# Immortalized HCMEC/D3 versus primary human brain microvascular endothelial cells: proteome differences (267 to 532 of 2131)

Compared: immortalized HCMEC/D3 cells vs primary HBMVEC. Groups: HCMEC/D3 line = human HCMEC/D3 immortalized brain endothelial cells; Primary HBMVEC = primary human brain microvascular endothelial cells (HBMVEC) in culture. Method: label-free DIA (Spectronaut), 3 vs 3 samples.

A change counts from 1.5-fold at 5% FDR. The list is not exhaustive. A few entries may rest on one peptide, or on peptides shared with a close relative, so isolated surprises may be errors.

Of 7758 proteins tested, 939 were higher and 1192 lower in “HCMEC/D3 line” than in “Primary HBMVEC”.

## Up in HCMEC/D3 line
- 5-taurinomethyluridine-[tRNA] synthase subunit GTPB3, mitochondrial (GTPBP3) [Q969Y2]  4.9×, 3/3 agree, q=0.02
- Kinesin-like protein KIF20B (KIF20B) [Q96Q89]  4.8×, 3/3 agree, q=0.0002
- HMG box transcription factor BBX (BBX) [Q8WY36]  4.8×, 3/3 agree, q=0.002
- DNA repair and recombination protein RAD54-like (RAD54L) [Q92698]  4.8×, 3/3 agree, q=0.006
- Origin recognition complex subunit 6 (ORC6) [Q9Y5N6]  4.8×, 3/3 agree, q=0.003
- Phosphatidylinositol 3-kinase regulatory subunit beta (PIK3R2) [O00459]  4.7×, 2/2 agree, q=0.001
- Sorting nexin-33 (SNX33) [Q8WV41]  4.7×, 3/3 agree, q=0.0003
- Hematopoietic progenitor cell antigen CD34 (CD34) [P28906]  4.7×, 3/3 agree, q=0.002
- Frizzled-2 (FZD2) [Q14332]  4.6×, 3/3 agree, q=0.0007
- Suppressor of cytokine signaling 2 (SOCS2) [O14508]  4.6×, 3/3 agree, q=0.0009
- HLA class I histocompatibility antigen, A alpha chain (HLA-A) [P04439]  4.6×, 3/3 agree, q=6e-05
- Glutaredoxin-1 (GLRX) [P35754]  4.6×, 3/3 agree, q=0.0005
- Serine/threonine-protein kinase WNK4 (WNK4) [Q96J92]  4.5×, 3/3 agree, q=0.0007
- Interferon-induced GTP-binding protein Mx2 (MX2) [P20592]  4.5×, 3/3 agree, q=0.02
- Myelin basic protein (MBP) [P02686]  4.4×, 3/3 agree, q=0.002
- SMC5-SMC6 complex localization factor protein 2 (SLF2) [Q8IX21]  4.3×, 3/3 agree, q=0.007
- G2/mitotic-specific cyclin-B1 (CCNB1) [P14635]  4.3×, 3/3 agree, q=0.0005
- Epithelial-stromal interaction protein 1 (EPSTI1) [Q96J88]  4.3×, 3/3 agree, q=0.004
- Rab11 family-interacting protein 1 (RAB11FIP1) [Q6WKZ4]  4.2×, 3/3 agree, q=0.009
- Receptor tyrosine-protein kinase erbB-4 (ERBB4) [Q15303]  4.2×, 3/3 agree, q=0.0009
- EGF-like repeat and discoidin I-like domain-containing protein 3 (EDIL3) [O43854]  4.2×, 3/3 agree, q=5e-05
- M-phase inducer phosphatase 2 (CDC25B) [P30305]  4.2×, 3/3 agree, q=0.0005
- U2 small nuclear ribonucleoprotein auxiliary factor 35 kDa subunit-related protein 2 (ZRSR2) [Q15696]  4.2×, 3/3 agree, q=0.001
- Serine/threonine-protein kinase PLK1 (PLK1) [P53350]  4.2×, 3/3 agree, q=0.0003
- Xaa-Arg dipeptidase (PM20D2) [Q8IYS1]  4.2×, 3/3 agree, q=0.001
- Dystrobrevin beta (DTNB) [O60941]  4.2×, 3/3 agree, q=0.02
- Inner centromere protein (INCENP) [Q9NQS7]  4.2×, 3/3 agree, q=0.0002
- Ras-related protein Rab-34, isoform NARR (RAB34) [P0DI83]  4.1×, 3/3 agree, q=0.0002
- Protein BEX4 (BEX4) [Q9NWD9]  4.1×, 3/3 agree, q=0.03
- Rac GTPase-activating protein 1 (RACGAP1) [Q9H0H5]  4.1×, 3/3 agree, q=0.0003
- Sororin (CDCA5) [Q96FF9]  4.1×, 3/3 agree, q=0.0002
- FERM domain-containing protein 3 (FRMD3) [A2A2Y4]  4.1×, 2/2 agree, q=0.02
- Histone H1.3 (H1-3) [P16402]  4.1×, 3/3 agree, q=0.02
- E3 ubiquitin-protein ligase RAD18 (RAD18) [Q9NS91]  4×, 3/3 agree, q=0.006
- Interleukin-1 receptor-associated kinase-like 2 (IRAK2) [O43187]  4×, 3/3 agree, q=0.007
- Interferon-stimulated gene 20 kDa protein (ISG20) [Q96AZ6]  3.9×, 3/3 agree, q=0.004
- Formin-like protein 1 (FMNL1) [O95466]  3.9×, 3/3 agree, q=0.001
- Centromere protein R (ITGB3BP) [Q13352]  3.9×, 3/3 agree, q=0.0008
- Nexilin (NEXN) [Q0ZGT2]  3.9×, 3/3 agree, q=4e-05
- Cell division control protein 6 homolog (CDC6) [Q99741]  3.9×, 3/3 agree, q=0.0004
- Abasic site processing protein HMCES (HMCES) [Q96FZ2]  3.9×, 3/3 agree, q=0.01
- Histone-lysine N-methyltransferase ASH1L (ASH1L) [Q9NR48]  3.9×, 3/3 agree, q=0.03
- Long-chain-fatty-acid--CoA ligase 5 (ACSL5) [Q9ULC5]  3.8×, 3/3 agree, q=4e-05
- Fatty acid-binding protein, adipocyte (FABP4) [P15090]  3.8×, 3/3 agree, q=0.004
- DNA topoisomerase 2-binding protein 1 (TOPBP1) [Q92547]  3.8×, 3/3 agree, q=0.001
- Glucose-6-phosphate exchanger SLC37A4 (SLC37A4) [O43826]  3.8×, 3/3 agree, q=0.02
- Ubiquitin-associated and SH3 domain-containing protein B (UBASH3B) [Q8TF42]  3.8×, 3/3 agree, q=0.0002
- Kinesin-like protein KIF22 (KIF22) [Q14807]  3.8×, 3/3 agree, q=6e-05
- Glucocorticoid receptor (NR3C1) [P04150]  3.8×, 3/3 agree, q=0.0009
- Transcriptional adapter 3 (TADA3) [O75528]  3.8×, 3/3 agree, q=0.001
- Uncharacterized protein C1orf122 (C1orf122) [Q6ZSJ8]  3.8×, 3/3 agree, q=0.003
- Ras GTPase-activating protein 2 (RASA2) [Q15283]  3.8×, 3/3 agree, q=0.0002
- Small kinetochore-associated protein (KNSTRN) [Q9Y448]  3.7×, 3/3 agree, q=8e-05
- Nucleolar and spindle-associated protein 1 (NUSAP1) [Q9BXS6]  3.7×, 3/3 agree, q=0.0001
- E3 ubiquitin-protein ligase SH3RF3 (SH3RF3) [Q8TEJ3]  3.7×, 3/3 agree, q=0.01
- Centrosomal protein of 97 kDa (CEP97) [Q8IW35]  3.7×, 3/3 agree, q=0.0004
- Telomerase reverse transcriptase (TERT) [O14746]  3.7×, 3/3 agree, q=0.0009
- Coiled-coil domain-containing protein 85A (CCDC85A) [Q96PX6]  3.7×, 3/3 agree, q=0.004
- Borealin (CDCA8) [Q53HL2]  3.7×, 3/3 agree, q=0.0005
- Ankyrin repeat domain-containing protein 16 (ANKRD16) [Q6P6B7]  3.7×, 3/3 agree, q=0.002
- Ubiquitin carboxyl-terminal hydrolase 1 (USP1) [O94782]  3.6×, 3/3 agree, q=0.0003
- Cationic amino acid transporter 2 (SLC7A2) [P52569]  3.6×, 3/3 agree, q=0.005
- PC4 and SFRS1-interacting protein (PSIP1) [O75475]  3.6×, 3/3 agree, q=3e-05
- Cell division cycle protein 20 homolog (CDC20) [Q12834]  3.6×, 3/3 agree, q=0.001
- GRAM domain-containing protein 2B (GRAMD2B) [Q96HH9]  3.6×, 3/3 agree, q=0.003
- TGF-beta receptor type-1 (TGFBR1) [P36897]  3.6×, 3/3 agree, q=0.002
- Transcription initiation factor TFIID subunit 12 (TAF12) [Q16514]  3.6×, 3/3 agree, q=0.002
- Thymidine kinase, cytosolic (TK1) [P04183]  3.6×, 3/3 agree, q=0.0001
- Cyclin-dependent kinase 6 (CDK6) [Q00534]  3.6×, 3/3 agree, q=0.0002
- Dehydrogenase/reductase SDR family member 11 (DHRS11) [Q6UWP2]  3.5×, 3/3 agree, q=0.0004
- YY1-associated factor 2 (YAF2) [Q8IY57]  3.5×, 3/3 agree, q=0.02
- Nucleolar protein 3 (NOL3) [O60936]  3.5×, 3/3 agree, q=0.002
- G2 and S phase-expressed protein 1 (GTSE1) [Q9NYZ3]  3.5×, 3/3 agree, q=0.002
- Disks large homolog 5 (DLG5) [Q8TDM6]  3.5×, 3/3 agree, q=7e-05
- Serpin B7 (SERPINB7) [O75635]  3.5×, 3/3 agree, q=0.004
- Programmed cell death 1 ligand 1 (CD274) [Q9NZQ7]  3.5×, 3/3 agree, q=0.0004
- Tuftelin (TUFT1) [Q9NNX1]  3.4×, 3/3 agree, q=0.002
- Kinesin-like protein KIF23 (KIF23) [Q02241]  3.4×, 3/3 agree, q=0.0001
- mRNA decay activator protein ZFP36L2 (ZFP36L2) [P47974]  3.4×, 3/3 agree, q=0.002
- Nebulette (NEBL) [O76041]  3.4×, 3/3 agree, q=0.0002
- Separin (ESPL1) [Q14674]  3.4×, 3/3 agree, q=0.004
- Chromatin modification-related protein MEAF6 (MEAF6) [Q9HAF1]  3.4×, 3/3 agree, q=0.002
- Fibroblast growth factor 2 (FGF2) [P09038]  3.4×, 3/3 agree, q=4e-05
- NK-tumor recognition protein (NKTR) [P30414]  3.4×, 3/3 agree, q=2e-05
- Regulator of G-protein signaling 10 (RGS10) [O43665]  3.4×, 3/3 agree, q=0.0007
- Solute carrier family 25 member 44 (SLC25A44) [Q96H78]  3.4×, 3/3 agree, q=0.003
- Cytoskeleton-associated protein 2-like (CKAP2L) [Q8IYA6]  3.4×, 3/3 agree, q=0.002
- CTD small phosphatase-like protein (CTDSPL) [O15194]  3.4×, 3/3 agree, q=0.008
- Guanine nucleotide-binding protein G(i) subunit alpha-1 (GNAI1) [P63096]  3.4×, 3/3 agree, q=0.0004
- Ubiquitin-like protein ISG15 (ISG15) [P05161]  3.4×, 3/3 agree, q=0.006
- Cytoplasmic dynein 2 intermediate chain 2 (DYNC2I2) [Q96EX3]  3.3×, 3/3 agree, q=0.006
- Phosphatidylinositol 3-kinase regulatory subunit gamma (PIK3R3) [Q92569]  3.3×, 3/3 agree, q=0.002
- Anillin (ANLN) [Q9NQW6]  3.3×, 3/3 agree, q=4e-05
- Protein FAM83D (FAM83D) [Q9H4H8]  3.3×, 3/3 agree, q=0.0008
- Actin-binding LIM protein 3 (ABLIM3) [O94929]  3.3×, 3/3 agree, q=0.002
- Gamma-taxilin (TXLNG) [Q9NUQ3]  3.3×, 3/3 agree, q=7e-05
- M-phase inducer phosphatase 3 (CDC25C) [P30307]  3.3×, 3/3 agree, q=0.0008
- Serine/threonine-protein phosphatase 2A regulatory subunit B'' subunit alpha (PPP2R3A) [Q06190]  3.3×, 3/3 agree, q=0.02
- Transmembrane protein 131-like (TMEM131L) [A2VDJ0]  3.3×, 2/2 agree, q=0.02
- Ceramide glucosyltransferase (UGCG) [Q16739]  3.3×, 3/3 agree, q=0.0001
- Lymphoid-specific helicase (HELLS) [Q9NRZ9]  3.3×, 3/3 agree, q=7e-05
- E3 ubiquitin-protein ligase NEDD4-like (NEDD4L) [Q96PU5]  3.3×, 3/3 agree, q=0.003
- Protein regulator of cytokinesis 1 (PRC1) [O43663]  3.3×, 3/3 agree, q=0.0002
- Oncostatin-M-specific receptor subunit beta (OSMR) [Q99650]  3.2×, 3/3 agree, q=0.003
- GH3 domain-containing protein (GHDC) [Q8N2G8]  3.2×, 3/3 agree, q=0.002
- Talin-2 (TLN2) [Q9Y4G6]  3.2×, 3/3 agree, q=3e-05
- Targeting protein for Xklp2 (TPX2) [Q9ULW0]  3.2×, 3/3 agree, q=4e-05
- Kinesin-like protein KIFC1 (KIFC1) [Q9BW19]  3.2×, 3/3 agree, q=5e-05
- Dual specificity protein kinase TTK (TTK) [P33981]  3.2×, 3/3 agree, q=0.001
- SHC SH2 domain-binding protein 1 (SHCBP1) [Q8NEM2]  3.2×, 3/3 agree, q=7e-05
- Centromere protein K (CENPK) [Q9BS16]  3.2×, 3/3 agree, q=0.0006
- Peptidyl-prolyl cis-trans isomerase FKBP5 (FKBP5) [Q13451]  3.2×, 3/3 agree, q=3e-05
- Leucine-rich repeat-containing protein 42 (LRRC42) [Q9Y546]  3.2×, 3/3 agree, q=0.004
- Neuron navigator 2 (NAV2) [Q8IVL1]  3.2×, 3/3 agree, q=0.002
- Cytoskeleton-associated protein 2 (CKAP2) [Q8WWK9]  3.1×, 3/3 agree, q=4e-05
- CD166 antigen (ALCAM) [Q13740]  3.1×, 3/3 agree, q=2e-05
- La-related protein 6 (LARP6) [Q9BRS8]  3.1×, 3/3 agree, q=0.02
- Protein downstream neighbor of Son (DONSON) [Q9NYP3]  3.1×, 3/3 agree, q=0.0003
- Kinesin-like protein KIF14 (KIF14) [Q15058]  3.1×, 3/3 agree, q=0.0001
- SANT and BTB domain regulator of class switch recombination (SANBR) [Q6NSI8]  3.1×, 3/3 agree, q=0.04
- Signal-induced proliferation-associated 1-like protein 1 (SIPA1L1) [O43166]  3.1×, 3/3 agree, q=0.001
- Centromere protein F (CENPF) [P49454]  3.1×, 3/3 agree, q=0.0002
- Serine/threonine-protein kinase 17B (STK17B) [O94768]  3.1×, 3/3 agree, q=0.002
- DNA topoisomerase 2-alpha (TOP2A) [P11388]  3.1×, 3/3 agree, q=4e-05
- 2'-5'-oligoadenylate synthase 1 (OAS1) [P00973]  3.1×, 3/3 agree, q=0.03
- Rho GTPase-activating protein SYDE1 (SYDE1) [Q6ZW31]  3.1×, 3/3 agree, q=0.02
- Cyclin-A2 (CCNA2) [P20248]  3.1×, 3/3 agree, q=0.002
- CDC42 small effector protein 2 (CDC42SE2) [Q9NRR3]  3.1×, 3/3 agree, q=0.02
- Kinesin-like protein KIF11 (KIF11) [P52732]  3×, 3/3 agree, q=9e-05
- Protein Mis18-beta (OIP5) [O43482]  3×, 3/3 agree, q=0.002
- ELL-associated factor 2 (EAF2/EAF1) [Q96CJ1]  3×, 3/3 agree, q=0.0003
- Sp110 nuclear body protein (SP110) [Q9HB58]  3×, 3/3 agree, q=0.0006
- DNA primase large subunit (PRIM2) [P49643]  3×, 3/3 agree, q=0.001

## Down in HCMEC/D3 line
- Thioredoxin domain-containing protein 5 (TXNDC5) [Q8NBS9]  6.5×, 3/3 agree, q=2e-05
- Growth/differentiation factor 15 (GDF15) [Q99988]  6.5×, 3/3 agree, q=0.004
- Aldo-keto reductase family 1 member C3 (AKR1C3) [P42330]  6.4×, 3/3 agree, q=0.004
- Histamine N-methyltransferase (HNMT) [P50135]  6.4×, 3/3 agree, q=0.007
- 3',5'-cyclic-AMP phosphodiesterase 4D (PDE4D) [Q08499]  6.4×, 3/3 agree, q=0.0003
- Endoglin (ENG) [P17813]  6.4×, 3/3 agree, q=0.0003
- Ribosomal protein eL22-like (RPL22L1) [Q6P5R6]  6.3×, 3/3 agree, q=5e-05
- Testican-1 (SPOCK1) [Q08629]  6.3×, 3/3 agree, q=0.002
- Steryl-sulfatase (STS) [P08842]  6.3×, 3/3 agree, q=0.01
- Bcl-2-binding component 3, isoforms 1/2 (BBC3) [Q9BXH1]  6.1×, 3/3 agree, q=0.0003
- 72 kDa type IV collagenase (MMP2) [P08253]  6.1×, 3/3 agree, q=0.0004
- Latexin (LXN) [Q9BS40]  6×, 3/3 agree, q=0.0001
- Atypical kinase COQ8B, mitochondrial (COQ8B) [Q96D53]  6×, 3/3 agree, q=0.002
- GTP-binding protein Rit1 (RIT1) [Q92963]  6×, 3/3 agree, q=0.0008
- Biotinidase (BTD) [P43251]  6×, 3/3 agree, q=0.0008
- TIR domain-containing adapter molecule 2 (TICAM2) [Q86XR7]  6×, 3/3 agree, q=0.0004
- Cell surface glycoprotein MUC18 (MCAM) [P43121]  6×, 3/3 agree, q=3e-05
- Dedicator of cytokinesis protein 6 (DOCK6) [Q96HP0]  5.9×, 3/3 agree, q=9e-06
- Putative hydroxypyruvate isomerase (HYI) [Q5T013]  5.9×, 3/3 agree, q=0.0009
- Ganglioside-induced differentiation-associated protein 1 (GDAP1) [Q8TB36]  5.8×, 3/3 agree, q=0.04
- Hedgehog-interacting protein (HHIP) [Q96QV1]  5.8×, 3/3 agree, q=1e-05
- Tetraspanin-15 (TSPAN15) [O95858]  5.8×, 3/3 agree, q=0.0004
- cAMP-dependent protein kinase type II-beta regulatory subunit (PRKAR2B) [P31323]  5.7×, 3/3 agree, q=0.0001
- Adhesion G protein-coupled receptor L4 (ADGRL4) [Q9HBW9]  5.7×, 3/3 agree, q=5e-05
- Myocyte-specific enhancer factor 2C (MEF2C) [Q06413]  5.7×, 3/3 agree, q=0.02
- Collagen alpha-1(XVIII) chain (COL18A1) [P39060]  5.7×, 3/3 agree, q=9e-05
- Polypeptide N-acetylgalactosaminyltransferase 1 (GALNT1) [Q10472]  5.7×, 3/3 agree, q=2e-05
- Contactin-associated protein-like 3B (CNTNAP3B/CNTNAP3) [Q96NU0]  5.6×, 3/3 agree, q=0.0003
- Neurogenic locus notch homolog protein 1 (NOTCH1) [P46531]  5.6×, 3/3 agree, q=4e-05
- Tryptophan--tRNA ligase, cytoplasmic (WARS1) [P23381]  5.6×, 3/3 agree, q=4e-06
- Protein LRATD2 (LRATD2) [Q96KN1]  5.5×, 3/3 agree, q=0.01
- Glycerophosphodiester phosphodiesterase domain-containing protein 5 (GDPD5) [Q8WTR4]  5.5×, 3/3 agree, q=0.0007
- Stabilin-1 (STAB1) [Q9NY15]  5.5×, 3/3 agree, q=1e-05
- Junctional adhesion molecule A (F11R) [Q9Y624]  5.5×, 3/3 agree, q=5e-05
- Proteinase-activated receptor 1 (F2R) [P25116]  5.5×, 3/3 agree, q=0.0001
- Tumor suppressor candidate gene 1 protein (TUSC1) [Q2TAM9]  5.5×, 3/3 agree, q=0.0001
- Nuclear factor of activated T-cells, cytoplasmic 4 (NFATC4) [Q14934]  5.5×, 3/3 agree, q=0.0001
- IQCJ-SCHIP1 readthrough transcript protein (IQCJ-SCHIP1/SCHIP1) [B3KU38]  5.5×, 2/2 agree, q=0.02
- Cadherin-5 (CDH5) [P33151]  5.5×, 3/3 agree, q=4e-05
- Complement component C1q receptor (CD93) [Q9NPY3]  5.5×, 3/3 agree, q=7e-06
- Synaptotagmin-1 (SYT1) [P21579]  5.4×, 3/3 agree, q=0.0003
- Cytosolic phospholipase A2 (PLA2G4A) [P47712]  5.4×, 3/3 agree, q=2e-05
- Scavenger receptor class F member 1 (SCARF1) [Q14162]  5.4×, 3/3 agree, q=0.0005
- Glutathione S-transferase Mu 3 (GSTM3) [P21266]  5.4×, 3/3 agree, q=0.0004
- Collagen alpha-1(V) chain (COL5A1) [P20908]  5.4×, 3/3 agree, q=0.0004
- Protein prune homolog 2 (PRUNE2) [Q8WUY3]  5.4×, 3/3 agree, q=0.0003
- Carbonic anhydrase 13 (CA13) [Q8N1Q1]  5.4×, 3/3 agree, q=2e-05
- G-protein coupled receptor 143 (GPR143) [P51810]  5.3×, 3/3 agree, q=0.0002
- Palmitoyltransferase ZDHHC13 (ZDHHC13) [Q8IUH4]  5.3×, 3/3 agree, q=3e-05
- Heparan-alpha-glucosaminide N-acetyltransferase (HGSNAT) [Q68CP4]  5.2×, 3/3 agree, q=0.0003
- FERM domain-containing protein 5 (FRMD5) [Q7Z6J6]  5.2×, 3/3 agree, q=0.0007
- Grancalcin (GCA) [P28676]  5.1×, 3/3 agree, q=0.0001
- E3 ubiquitin-protein ligase HECW2 (HECW2) [Q9P2P5]  5.1×, 3/3 agree, q=0.0003
- Lysyl oxidase homolog 2 (LOXL2) [Q9Y4K0]  5×, 3/3 agree, q=6e-05
- Sestrin-1 (SESN1) [Q9Y6P5]  5×, 3/3 agree, q=0.02
- Inositol-trisphosphate 3-kinase B (ITPKB) [P27987]  5×, 3/3 agree, q=0.003
- Cadherin-13 (CDH13) [P55290]  5×, 3/3 agree, q=0.0001
- Caspase recruitment domain-containing protein 8 (CARD8) [Q9Y2G2]  5×, 3/3 agree, q=0.0003
- Deoxyribonuclease-1-like 1 (DNASE1L1) [P49184]  5×, 3/3 agree, q=0.008
- 5'-3' exonuclease PLD3 (PLD3) [Q8IV08]  4.9×, 3/3 agree, q=0.0004
- Collagen alpha-2(V) chain (COL5A2) [P05997]  4.9×, 3/3 agree, q=9e-05
- Protein FAM124B (FAM124B) [Q9H5Z6]  4.9×, 3/3 agree, q=0.0005
- Homeobox protein Hox-B8 (HOXB8/HOXC8) [P17481]  4.9×, 3/3 agree, q=0.002
- GTPase IMAP family member 8 (GIMAP8) [Q8ND71]  4.8×, 3/3 agree, q=0.0001
- Phospholipid phosphatase 3 (PLPP3) [O14495]  4.8×, 3/3 agree, q=8e-05
- Endothelial cell-specific chemotaxis regulator (ECSCR) [Q19T08]  4.8×, 3/3 agree, q=2e-05
- Cysteine-rich protein 2 (CRIP2) [P52943]  4.8×, 3/3 agree, q=1e-05
- Transforming growth factor beta-1 proprotein (TGFB1) [P01137]  4.8×, 3/3 agree, q=0.001
- GTPase IMAP family member 7 (GIMAP7) [Q8NHV1]  4.8×, 3/3 agree, q=0.003
- Complement C1q tumor necrosis factor-related protein 5 (C1QTNF5) [Q9BXJ0]  4.8×, 3/3 agree, q=0.0007
- Choline kinase alpha (CHKA) [P35790]  4.7×, 3/3 agree, q=0.002
- ADP-ribosylhydrolase ARH1 (ADPRH) [P54922]  4.7×, 3/3 agree, q=0.004
- Transmembrane and coiled-coil domain protein 3 (TMCC3) [Q9ULS5]  4.7×, 3/3 agree, q=9e-05
- Fatty acyl-CoA reductase 2 (FAR2) [Q96K12]  4.7×, 3/3 agree, q=0.0008
- Caveolae-associated protein 2 (CAVIN2) [O95810]  4.7×, 3/3 agree, q=0.0004
- Transcription factor 4 (TCF4) [P15884]  4.7×, 3/3 agree, q=9e-05
- Forkhead box protein O1 (FOXO1) [Q12778]  4.7×, 3/3 agree, q=0.0002
- SPARC (SPARC) [P09486]  4.6×, 3/3 agree, q=2e-05
- Serpin B9 (SERPINB9) [P50453]  4.6×, 3/3 agree, q=0.0002
- Nuclear factor of activated T-cells, cytoplasmic 2 (NFATC2) [Q13469]  4.6×, 3/3 agree, q=0.0001
- Ras and Rab interactor 2 (RIN2) [Q8WYP3]  4.6×, 3/3 agree, q=0.0001
- Brefeldin A-inhibited guanine nucleotide-exchange protein 3 (ARFGEF3) [Q5TH69]  4.6×, 3/3 agree, q=0.0003
- A disintegrin and metalloproteinase with thrombospondin motifs 7 (ADAMTS7) [Q9UKP4]  4.5×, 3/3 agree, q=0.005
- NHS-like protein 2 (NHSL2) [Q5HYW2]  4.5×, 3/3 agree, q=0.0002
- Calcium and integrin-binding protein 1 (CIB1) [Q99828]  4.5×, 3/3 agree, q=0.0001
- TRAF2 and NCK-interacting protein kinase (TNIK) [Q9UKE5]  4.5×, 3/3 agree, q=4e-05
- Glia maturation factor gamma (GMFG) [O60234]  4.4×, 3/3 agree, q=0.0009
- Activin receptor type-1-like (ACVRL1) [P37023]  4.4×, 3/3 agree, q=0.0002
- Glutamate-rich protein 1 (ERICH1) [Q86X53]  4.4×, 3/3 agree, q=0.006
- Ribonucleoside-diphosphate reductase subunit M2 B (RRM2B) [Q7LG56]  4.3×, 3/3 agree, q=5e-05
- T-cell acute lymphocytic leukemia protein 1 (TAL1) [P17542]  4.3×, 3/3 agree, q=0.0006
- Purine nucleoside phosphorylase (PNP) [P00491]  4.3×, 3/3 agree, q=9e-06
- Nucleotidyltransferase MB21D2 (MB21D2) [Q8IYB1]  4.3×, 3/3 agree, q=0.005
- Tyrosine-protein kinase Lyn (LYN) [P07948]  4.2×, 3/3 agree, q=8e-05
- Guanylate-binding protein 2 (GBP2) [P32456]  4.2×, 3/3 agree, q=0.0005
- Disabled homolog 2 (DAB2) [P98082]  4.2×, 3/3 agree, q=0.0002
- Golgi-associated kinase 1B (GASK1B) [Q6UWH4]  4.2×, 3/3 agree, q=0.002
- UPF0606 protein KIAA1549L (KIAA1549L) [Q6ZVL6]  4.2×, 3/3 agree, q=0.005
- Protein tweety homolog 3 (TTYH3) [Q9C0H2]  4.1×, 3/3 agree, q=0.0002
- Phosphatidylinositol 3,4,5-trisphosphate 5-phosphatase 1 (INPP5D) [Q92835]  4.1×, 3/3 agree, q=0.0002
- Bifunctional heparan sulfate N-deacetylase/N-sulfotransferase 1 (NDST1) [P52848]  4.1×, 3/3 agree, q=0.001
- Bone morphogenetic protein 6 (BMP6) [P22004]  4×, 3/3 agree, q=0.0003
- Leucine-rich repeat transmembrane protein FLRT2 (FLRT2) [O43155]  4×, 3/3 agree, q=0.0004
- Zinc finger protein 618 (ZNF618) [Q5T7W0]  4×, 3/3 agree, q=0.0002
- Glucose-fructose oxidoreductase domain-containing protein 1 (GFOD1) [Q9NXC2]  4×, 3/3 agree, q=0.004
- Regulator of G-protein signaling 12 (RGS12) [O14924]  4×, 3/3 agree, q=0.0005
- Dedicator of cytokinesis protein 4 (DOCK4) [Q8N1I0]  4×, 3/3 agree, q=1e-05
- Protein phosphatase 1F (PPM1F) [P49593]  4×, 3/3 agree, q=1e-05
- Cathepsin S (CTSS) [P25774]  4×, 3/3 agree, q=0.005
- Thromboxane-A synthase (TBXAS1) [P24557]  3.9×, 3/3 agree, q=0.04
- Integrin alpha-6 (ITGA6) [P23229]  3.9×, 3/3 agree, q=4e-05
- Angiopoietin-2 (ANGPT2) [O15123]  3.9×, 3/3 agree, q=0.002
- Rho GDP-dissociation inhibitor 2 (ARHGDIB) [P52566]  3.9×, 3/3 agree, q=7e-06
- Homeobox protein Hox-A5 (HOXA5) [P20719]  3.9×, 3/3 agree, q=0.0004
- Gamma-adducin (ADD3) [Q9UEY8]  3.9×, 3/3 agree, q=7e-05
- Cytoskeleton-associated protein 4 (CKAP4) [Q07065]  3.9×, 3/3 agree, q=7e-06
- Complement factor I (CFI) [P05156]  3.9×, 3/3 agree, q=0.0005
- Rho guanine nucleotide exchange factor 15 (ARHGEF15) [O94989]  3.8×, 3/3 agree, q=3e-05
- CD276 antigen (CD276) [Q5ZPR3]  3.8×, 3/3 agree, q=0.0003
- ATP-binding cassette sub-family B member 6 (ABCB6) [Q9NP58]  3.8×, 3/3 agree, q=0.005
- Tumor necrosis factor alpha-induced protein 2 (TNFAIP2) [Q03169]  3.8×, 3/3 agree, q=0.0007
- [Pyruvate dehydrogenase (acetyl-transferring)] kinase isozyme 3, mitochondrial (PDK3) [Q15120]  3.8×, 3/3 agree, q=0.0003
- Cyclin-dependent kinase inhibitor 1 (CDKN1A) [P38936]  3.8×, 3/3 agree, q=0.001
- Epoxide hydrolase 4 (EPHX4) [Q8IUS5]  3.8×, 3/3 agree, q=0.002
- Anthrax toxin receptor 2 (ANTXR2) [P58335]  3.8×, 3/3 agree, q=0.0007
- Arf-GAP with Rho-GAP domain, ANK repeat and PH domain-containing protein 3 (ARAP3) [Q8WWN8]  3.8×, 3/3 agree, q=3e-05
- Immunity-related GTPase family Q protein (IRGQ) [Q8WZA9]  3.8×, 3/3 agree, q=2e-05
- Lambda-crystallin homolog (CRYL1) [Q9Y2S2]  3.8×, 3/3 agree, q=0.02
- LIM and senescent cell antigen-like-containing domain protein 3 (LIMS3/LIMS4) [P0CW19]  3.7×, 3/3 agree, q=0.0009
- Tumor necrosis factor receptor superfamily member 10B (TNFRSF10B) [O14763]  3.7×, 3/3 agree, q=0.002
- CMP-N-acetylneuraminate-beta-galactosamide-alpha-2,3-sialyltransferase 1 (ST3GAL1) [Q11201]  3.7×, 3/3 agree, q=0.005
- Scavenger receptor class A member 3 (SCARA3) [Q6AZY7]  3.7×, 3/3 agree, q=0.01
- P2X purinoceptor 4 (P2RX4) [Q99571]  3.7×, 3/3 agree, q=0.01